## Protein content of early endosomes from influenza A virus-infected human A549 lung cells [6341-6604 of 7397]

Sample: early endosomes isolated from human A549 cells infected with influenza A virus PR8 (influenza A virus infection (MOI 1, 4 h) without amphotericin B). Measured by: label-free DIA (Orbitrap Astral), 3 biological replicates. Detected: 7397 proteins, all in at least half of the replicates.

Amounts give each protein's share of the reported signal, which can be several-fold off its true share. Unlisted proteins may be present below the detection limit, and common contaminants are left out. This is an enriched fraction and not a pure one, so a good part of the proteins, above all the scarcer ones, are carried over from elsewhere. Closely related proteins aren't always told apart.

  PCCA — 5.1 ppm, known location: mitochondrion
  LRRC20 — 5.1 ppm
  CNOT6 — 5.1 ppm, known location: cytoplasm and nucleus
  WDR13 — 5.1 ppm, known location: nucleus
  DNPH1 — 5.1 ppm, known location: cytoplasm and nucleus
  AURKA — 5.1 ppm, known location: cytoplasm and cytoskeleton
  GNB1L — 5.1 ppm, known location: cytoplasm and nucleus
  NCOR1 — 5.1 ppm, known location: nucleus
  RECQL4 — 5.1 ppm, known location: cytoplasm and nucleus
  MRPS2 — 5.1 ppm, known location: mitochondrion
  SLC2A4 — 5.1 ppm, known location: cell membrane and endomembrane system
  ARRDC2 — 5.1 ppm
  FCGBP — 5.1 ppm, known location: secreted
  PARP9 — 5.1 ppm, known location: cytoplasm and cytosol
  SOWAHC — 5.1 ppm
  LIMD1 — 5.1 ppm, known location: cytoplasm and nucleus
  SPTY2D1 — 5.1 ppm, known location: nucleus and nucleolus
  NTMT1 — 5.1 ppm, known location: nucleus
  C1QL4 — 5.1 ppm, known location: secreted
  PMS2 — 5.1 ppm, known location: nucleus
  SMTN — 5.1 ppm, known location: cytoplasm and cytoskeleton
  LZIC — 5.1 ppm
  AKAP17A — 5.1 ppm, known location: nucleus
  SETD1A — 5.1 ppm, known location: nucleus and chromosome
  RPUSD2 — 5.1 ppm
  STAG1 — 5 ppm, known location: nucleus and chromosome
  BAK1 — 5 ppm, known location: mitochondrion
  NAT8L — 5 ppm, known location: cytoplasm and microsome membrane
  ABCD1 — 5 ppm, known location: peroxisome and mitochondrion
  SPATA33 — 5 ppm, known location: cytoplasm and cytosol
  CKAP2 — 5 ppm, known location: cytoplasm and cytoskeleton
  ACSS2 — 5 ppm, known location: cytoplasm and cytosol
  STX1A — 5 ppm, known location: cytoplasmic vesicle and secretory vesicle
  CEP97 — 5 ppm, known location: cytoplasm and cytoskeleton
  B4DGX3 (phosphoribosylaminoimidazolesuccinocarboxamide synthase) — 5 ppm
  TUBAL3 — 5 ppm, seen in 2 of 3, known location: cytoplasm and cytoskeleton
  BIN3 — 5 ppm, known location: cytoplasm and cytoskeleton
  NPIPB11 — 5 ppm, known location: membrane
  BBS2 — 5 ppm, known location: cell projection and cilium membrane
  NEB — 5 ppm, known location: cytoplasm and myofibril
  SKA2 — 5 ppm, known location: cytoplasm and cytoskeleton
  SPEN — 5 ppm, known location: nucleus
  GTF3C4 — 5 ppm, known location: nucleus
  VWA1 — 5 ppm, known location: secreted and extracellular space
  MAP3K7 — 5 ppm, known location: cytoplasm and cell membrane
  FLJ00080 — 5 ppm
  PPIG — 5 ppm, known location: nucleus
  AMIGO1 — 5 ppm, known location: cell membrane and perikaryon
  AZI2 — 5 ppm, known location: cytoplasm
  HAUS8 — 5 ppm, known location: cytoplasm and cytoskeleton
  TTC38 — 5 ppm
  TMEM221 — 5 ppm, known location: membrane
  TANGO6 — 5 ppm, known location: membrane
  KIF20A — 5 ppm, known location: Golgi and cytoplasm
  SLC25A14 — 5 ppm, known location: mitochondrion
  NUDT4 — 5 ppm, known location: cytoplasm
  BCL3 — 4.9 ppm, known location: nucleus and cytoplasm
  KIF18A — 4.9 ppm, known location: cell projection and ruffle
  CTDSPL2 — 4.9 ppm
  CDKN2C — 4.9 ppm
  EP300 — 4.9 ppm, known location: cytoplasm and nucleus
  SLC10A4 — 4.9 ppm, known location: cell membrane
  RNASEL — 4.9 ppm, known location: cytoplasm and mitochondrion
  ARFGAP3 — 4.9 ppm, known location: cytoplasm and Golgi
  ISCA1 — 4.9 ppm, known location: mitochondrion
  RTTN — 4.9 ppm, known location: cytoplasm and cytoskeleton
  AAR2 — 4.9 ppm
  RNASEH2B — 4.9 ppm, known location: nucleus
  TMEM44 — 4.9 ppm, seen in 2 of 3, known location: membrane
  AACS — 4.9 ppm, known location: cytoplasm and cytosol
  ACSF3 — 4.9 ppm, known location: mitochondrion
  GATD3 — 4.9 ppm, known location: mitochondrion
  CEP15 — 4.9 ppm, known location: cell projection and cilium
  PTX3 — 4.9 ppm, known location: secreted
  GGA3 — 4.9 ppm, known location: Golgi and endosome membrane
  INPP4A — 4.9 ppm, known location: early endosome membrane and recycling endosome membrane
  CEP120 — 4.9 ppm, known location: cytoplasm and cytoskeleton
  IFT27 — 4.9 ppm, known location: cell projection and cilium
  AHI1 — 4.9 ppm, known location: cytoplasm and cytoskeleton
  RPP25 — 4.9 ppm, known location: nucleus and nucleolus
  FAM111A — 4.9 ppm, known location: nucleus and chromosome
  WNT7B — 4.9 ppm, known location: secreted and extracellular space
  KANSL2 — 4.9 ppm, known location: nucleus and mitochondrion
  STON2 — 4.9 ppm, known location: cytoplasm and membrane
  MRPS18B — 4.9 ppm, known location: mitochondrion
  C4BPA — 4.9 ppm, known location: secreted
  POLR3C — 4.9 ppm, known location: nucleus
  PCOLCE2 — 4.9 ppm, known location: secreted
  SMARCC1 — 4.9 ppm, known location: nucleus and cytoplasm
  OLFML3 — 4.9 ppm, known location: secreted
  MAP2K3 — 4.8 ppm
  DNAJC11 — 4.8 ppm, known location: mitochondrion
  PDZK1P1/PDZK1 — 4.8 ppm
  XKR8 — 4.8 ppm, known location: cell membrane and cytoplasm
  NRDE2 — 4.8 ppm, known location: nucleus and nucleolus
  RPRD1A — 4.8 ppm, known location: nucleus
  BTAF1 — 4.8 ppm, known location: nucleus
  ACTR3B — 4.8 ppm, seen in 2 of 3, known location: cytoplasm and cytoskeleton
  KHNYN — 4.8 ppm
  ENPEP — 4.8 ppm, known location: cell membrane
  HACD1 — 4.8 ppm, known location: endoplasmic reticulum
  BRAP — 4.8 ppm, known location: cytoplasm
  MED12 — 4.8 ppm, known location: nucleus
  INTS10 — 4.8 ppm, known location: nucleus
  SECTM1 — 4.8 ppm, known location: cell membrane and secreted
  CYP4F2 — 4.8 ppm, known location: microsome membrane and endoplasmic reticulum
  SLC4A1 — 4.8 ppm, known location: cell membrane and basolateral cell membrane
  RBM3 — 4.8 ppm, known location: nucleus and cytoplasm
  MIPOL1 — 4.8 ppm
  ITFG2 — 4.8 ppm, known location: lysosome
  HCN2 — 4.8 ppm, known location: cell membrane
  RHOB — 4.8 ppm, known location: late endosome membrane and cell membrane
  SREK1 — 4.8 ppm, known location: nucleus
  LATS2 — 4.8 ppm, known location: cytoplasm and cytoskeleton
  DIAPH3 — 4.7 ppm, known location: cytoplasm and nucleus
  FUT11 — 4.7 ppm, known location: endoplasmic reticulum
  L1RE1 — 4.7 ppm, known location: nucleus and nucleolus
  COMMD1 — 4.7 ppm, known location: nucleus and cytoplasm
  NCBP3 — 4.7 ppm, known location: nucleus and cytoplasm
  TARBP2 — 4.7 ppm, known location: cytoplasm and perinuclear region
  RAB25 — 4.7 ppm, known location: cell membrane and cytoplasmic vesicle
  KCTD9 — 4.7 ppm
  STAG2 — 4.7 ppm, known location: nucleus and chromosome
  PCIF1 — 4.7 ppm, known location: nucleus
  TBC1D9 — 4.7 ppm
  IER3IP1 — 4.7 ppm, known location: endoplasmic reticulum
  TFB2M — 4.7 ppm, known location: mitochondrion
  XIAP — 4.7 ppm, known location: cytoplasm and nucleus
  RNF150 — 4.7 ppm, known location: membrane
  KIF1A — 4.7 ppm, known location: cytoplasm and cytoskeleton
  ABHD10 — 4.7 ppm, known location: mitochondrion
  NDUFB7 — 4.7 ppm, known location: mitochondrion
  PCDHA12 — 4.7 ppm, known location: cell membrane
  GDPD5 — 4.7 ppm, known location: endomembrane system and cytoplasm
  PPP1R37 — 4.7 ppm
  HIKESHI — 4.7 ppm, known location: cytoplasm and cytosol
  WDR89 — 4.7 ppm
  PTMA — 4.7 ppm, known location: nucleus
  POSTN — 4.7 ppm, known location: Golgi and secreted
  EIF4ENIF1 — 4.7 ppm, known location: cytoplasm and p-body
  RAP1GAP — 4.7 ppm, known location: Golgi
  ICMT — 4.7 ppm, known location: endoplasmic reticulum
  TBL1X — 4.7 ppm, known location: nucleus
  NPDC1 — 4.6 ppm, known location: membrane
  IL4R — 4.6 ppm, known location: cell membrane and secreted
  NEK4 — 4.6 ppm, known location: cell projection and cilium
  EDNRA — 4.6 ppm, seen in 2 of 3, known location: cell membrane
  SLC7A5P1 — 4.6 ppm, known location: membrane
  IRF5 — 4.6 ppm, known location: cytoplasm and nucleus
  DENND4B — 4.6 ppm, known location: Golgi
  TMEM120B — 4.6 ppm, known location: nucleus
  MAPKAP1 — 4.6 ppm, known location: cell membrane and endoplasmic reticulum
  ASF1A — 4.6 ppm, known location: nucleus and chromosome
  MED23 — 4.6 ppm, known location: nucleus
  LAT2 — 4.6 ppm, known location: cell membrane
  FGFR3 — 4.6 ppm, known location: cell membrane and cytoplasmic vesicle
  INTS3 — 4.6 ppm, known location: nucleus and cytoplasm
  RECQL5 — 4.6 ppm, known location: nucleus and nucleoplasm
  USP4 — 4.6 ppm, known location: cytoplasm and nucleus
  MIPEP — 4.6 ppm, known location: mitochondrion
  EXPH5 — 4.6 ppm
  CENPC — 4.6 ppm, known location: nucleus and chromosome
  DNAJC17 — 4.6 ppm, seen in 2 of 3, known location: cytoplasm and nucleus
  JUNB — 4.6 ppm, known location: nucleus
  AAMDC — 4.6 ppm, known location: cytoplasm
  EVC — 4.6 ppm, known location: cell membrane and cytoplasm
  FICD — 4.6 ppm, known location: endoplasmic reticulum
  A0A7S5EVT8 (IGH c1337_heavy_IGHV3-11_IGHD4-23_IGHJ4) — 4.6 ppm
  PTTG1IP — 4.6 ppm, known location: membrane and cytoplasm
  CWC27 — 4.6 ppm, known location: nucleus
  DCAF5 — 4.6 ppm
  AKTIP — 4.6 ppm, known location: cytoplasm and cell membrane
  CRYBG1 — 4.6 ppm
  TENM2 — 4.6 ppm, known location: cell membrane and presynaptic cell membrane
  SGTB — 4.6 ppm
  STAT2 — 4.5 ppm, known location: cytoplasm and nucleus
  NOS1AP — 4.5 ppm, known location: cell projection and filopodium
  MICAL1 — 4.5 ppm, known location: cytoplasm and cytoskeleton
  DDX59 — 4.5 ppm, known location: cytoplasm and nucleus
  SCRN3 — 4.5 ppm
  RBBP6 — 4.5 ppm, known location: nucleus and nucleolus
  RRP7A — 4.5 ppm, known location: nucleus and nucleolus
  NMES1 — 4.5 ppm, known location: nucleus
  LPIN2 — 4.5 ppm, known location: nucleus and cytoplasm
  UPRT — 4.5 ppm, known location: cytoplasm and nucleus
  IFT56 — 4.5 ppm, known location: cell projection and cilium
  CSF1 — 4.5 ppm, known location: cell membrane and secreted
  RYR1 — 4.5 ppm, seen in 2 of 3, known location: sarcoplasmic reticulum membrane
  MRPL35 — 4.5 ppm, known location: mitochondrion
  LRRC49 — 4.5 ppm, known location: cytoplasm and cytoskeleton
  MANEAL — 4.5 ppm, known location: Golgi
  BTBD7 — 4.5 ppm, known location: nucleus
  EP400 — 4.5 ppm, known location: nucleus
  NPR3 — 4.5 ppm, known location: cell membrane
  TMED8 — 4.5 ppm
  MSRA — 4.5 ppm, known location: mitochondrion and cytoplasm
  ATPAF2 — 4.5 ppm, known location: mitochondrion
  SLC23A1 — 4.5 ppm, known location: cell membrane
  TSSC4 — 4.5 ppm, known location: nucleus and cytoplasm
  TBCK — 4.5 ppm, known location: cytoplasm and cytoskeleton
  GPSM1 — 4.5 ppm, known location: cytoplasm and cytosol
  HNRNPH2 — 4.5 ppm, known location: nucleus and nucleoplasm
  PLD5 — 4.5 ppm, known location: membrane
  SERPINI1 — 4.5 ppm, known location: secreted and cytoplasmic vesicle
  TMEM63C — 4.5 ppm, seen in 2 of 3, known location: endoplasmic reticulum and cell membrane
  SYTL3 — 4.5 ppm, known location: endomembrane system
  GMEB1 — 4.5 ppm, known location: nucleus and cytoplasm
  SNPH — 4.5 ppm, known location: membrane and synapse
  CACHD1 — 4.4 ppm, known location: membrane
  FNTB — 4.4 ppm
  FAM120C — 4.4 ppm
  GINS3 — 4.4 ppm, known location: nucleus and chromosome
  LENG8 — 4.4 ppm
  LCP1 — 4.4 ppm, known location: cytoplasm and cytoskeleton
  NUDT14 — 4.4 ppm, known location: cytoplasm
  NAXD — 4.4 ppm, known location: mitochondrion
  SPIN1 — 4.4 ppm, known location: nucleus and nucleolus
  AGT — 4.4 ppm, known location: secreted
  ABCA5 — 4.4 ppm, known location: Golgi and lysosome
  IP6K1 — 4.4 ppm, known location: cytoplasm and nucleus
  RTN4IP1 — 4.4 ppm, known location: mitochondrion
  CBL — 4.4 ppm, known location: cytoplasm and cell membrane
  SEMA3B — 4.4 ppm, known location: secreted and endoplasmic reticulum
  FAM174B — 4.4 ppm, known location: cell membrane and Golgi
  PPP1R35 — 4.4 ppm, known location: cytoplasm and cytoskeleton
  RC3H1 — 4.4 ppm, known location: cytoplasm and p-body
  HMBS — 4.4 ppm, known location: cytoplasm and cytosol
  KIF22 — 4.4 ppm, known location: nucleus and cytoplasm
  MTMR12 — 4.4 ppm, known location: cytoplasm and sarcoplasmic reticulum
  GALNT3 — 4.4 ppm, known location: Golgi
  ATE1 — 4.4 ppm, known location: nucleus and cytoplasm
  XRCC1 — 4.4 ppm, known location: nucleus and chromosome
  ZNRF1 — 4.4 ppm, known location: endosome and lysosome
  STXBP6 — 4.3 ppm, known location: cytoplasm and membrane
  TP53RK — 4.3 ppm, known location: cytoplasm and nucleus
  MED14 — 4.3 ppm, known location: nucleus
  CALHM2 — 4.3 ppm, known location: cell membrane
  PHIP — 4.3 ppm, known location: nucleus
  SPATA2 — 4.3 ppm, known location: cytoplasm and nucleus
  ZDHHC21 — 4.3 ppm, known location: Golgi and cell membrane
  VWA8 — 4.3 ppm, known location: mitochondrion and peroxisome
  YOD1 — 4.3 ppm, known location: cytoplasm
  IFT25 — 4.3 ppm, known location: cell projection and cilium
  RRP36 — 4.3 ppm, known location: nucleus and nucleolus
  GIGYF1 — 4.3 ppm
  MTSS2 — 4.3 ppm, known location: cytoplasm and cell projection
  TAF5 — 4.3 ppm, known location: nucleus
  AATF — 4.3 ppm, known location: nucleus and nucleolus
  PRKAR1B — 4.3 ppm, known location: cell membrane
  APBB1 — 4.3 ppm, known location: cell membrane and cytoplasm
  ZER1 — 4.3 ppm
  SCEL — 4.3 ppm, known location: cytoplasm and membrane
  TEX30 — 4.3 ppm
  TSPYL1 — 4.3 ppm, known location: nucleus and nucleolus
  TRNT1 — 4.3 ppm, known location: mitochondrion and cytoplasm
  WDR54 — 4.3 ppm, known location: vesicle and cytoplasm
  UPK3BL1/UPK3BL2 — 4.3 ppm, known location: membrane
  SLC35D2 — 4.3 ppm, known location: Golgi
  PML — 4.3 ppm, known location: nucleus and nucleoplasm
  CACUL1 — 4.3 ppm, seen in 2 of 3
  CISD3 — 4.3 ppm, known location: mitochondrion
  IMPACT — 4.2 ppm, known location: cytoplasm
  SENP1 — 4.2 ppm, known location: nucleus and cytoplasm
  EPS8L1 — 4.2 ppm, known location: cytoplasm